VIT_19s0014g01420, 14-3-3 domain-containing protein in Vitis vinifera [F6H2P0]

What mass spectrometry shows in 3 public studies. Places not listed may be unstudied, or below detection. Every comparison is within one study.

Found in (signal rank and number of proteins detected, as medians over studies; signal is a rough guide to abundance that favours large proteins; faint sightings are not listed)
* leaf petiole	#270 of 3900 (1 study)
* berry mesocarp	#160 of 1400 (1 study)
* berry skin (Vitis vinifera with Vitis labrusca)	#160 of 820 (1 study)
* leaf petiole (Vitis vinifera with Grapevine red blotch virus)	#400 of 4000 (1 study)
* berry skin (Vitis vinifera with Vitis berlandieri with Vitis riparia)	#200 of 1000 (1 study)
* berry skin	#240 of 1000 (1 study)
* leaf	#790 of 2900 (1 study)
* leaf (Vitis vinifera with Grapevine red blotch virus)	#900 of 3000 (1 study)
* young leaf	#1500 of 2400 (1 study)
* young leaf (Vitis vinifera with Grapevine red blotch virus)	#1600 of 2400 (1 study)